**Zymomonas mobilis ZMO1767 (UTP--glucose-1-phosphate uridylyltransferase)**

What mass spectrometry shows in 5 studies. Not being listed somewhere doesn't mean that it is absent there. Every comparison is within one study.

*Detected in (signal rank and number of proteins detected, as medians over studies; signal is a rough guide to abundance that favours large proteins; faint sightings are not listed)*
cultured cells [no. 280 of 1500 (5 studies, 230 to 330)]

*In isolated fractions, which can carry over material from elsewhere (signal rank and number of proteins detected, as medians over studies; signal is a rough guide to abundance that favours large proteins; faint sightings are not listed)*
cultured cells, culture medium [no. 240 of 1200 (1 study)]

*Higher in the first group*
Zymomonas mobilis ZM4 cells grown in rich medium with glucose | aerobic vs anaerobic growth, rich medium, growth phase | 2.1-fold (n=3)
Zymomonas mobilis ZM4 cells grown in rich medium with glucose | aerobic vs anaerobic growth, rich medium, stationary phase | 2.2-fold (n=3)
anaerobic minimal-medium cultures of Zymomonas mobilis ZM4 grown on glucose | 6 h vs first sample during ammonium-limited shift to N2 fixation | 1.8-fold (n=3)
Zymomonas mobilis ZM4 cultures grown anaerobically | 0.1 M isobutanol vs untreated minimal medium | 1.6-fold (n=4)
Zymomonas mobilis ZM4 cultures grown anaerobically | 0.15 M isobutanol vs untreated minimal medium | 2.6-fold (n=4)

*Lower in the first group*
extracellular fraction (culture supernatant) of Zymomonas mobilis ZM4 expressing Caulobacter crescentus glycosyl hydrolase GH3 | cellobiose-adapted growth vs glucose growth | 1.6-fold (n=3)